**NAA15 N-alpha-acetyltransferase 15, NatA auxiliary subunit in Bos taurus**

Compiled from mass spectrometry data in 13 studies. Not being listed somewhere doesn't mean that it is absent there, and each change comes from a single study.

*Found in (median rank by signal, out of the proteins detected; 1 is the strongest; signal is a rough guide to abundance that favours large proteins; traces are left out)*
MDBK cells (Bos taurus with Caprine alphaherpesvirus 1) [#370 of 3100 (1 study)]
MDBK cells [#390 of 3100 (1 study)]
rumen epithelium [#630 of 3000 (1 study)]
myoblasts [#950 of 4800 (1 study)]
blastocyst [#970 of 2200 (2 studies, 790 to 1100)]
kidney [#1700 of 5200 (1 study)]
peripheral blood lymphocytes [#1100 of 1900 (1 study)]
submandibular gland [#1500 of 3100 (1 study)]
anterior pituitary [#1800 of 3800 (1 study)]
arcuate nucleus [#2000 of 4300 (1 study)]
granulosa cells [#2100 of 4100 (1 study)]
testis [#3100 of 4400 (1 study)]

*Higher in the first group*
pools of 4 in vivo-developed embryos from Holstein donor cows; blastocyst vs 8-12 cell stage: quantified only in blastocyst (n=4)

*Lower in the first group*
primary bovine myoblast lines derived from skeletal muscle and expanded in culture; conventional differentiation medium vs undifferentiated myoblasts in myoblast medium: 2.1x (n=2)